Title: A0A0D9R7W0 (Ig-like domain-containing protein) in Chlorocebus sabaeus

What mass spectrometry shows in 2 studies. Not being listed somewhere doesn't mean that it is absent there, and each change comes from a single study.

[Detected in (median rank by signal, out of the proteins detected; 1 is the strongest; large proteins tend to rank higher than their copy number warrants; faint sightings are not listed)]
  COS-7 cells: rank 2800 of 7900 (1 study)
  Vero E6 cells: rank 2400 of 4000 (1 study)
  Vero E6 cells (Chlorocebus sabaeus with Severe acute respiratory syndrome coronavirus 2): rank 2900 of 4300 (1 study)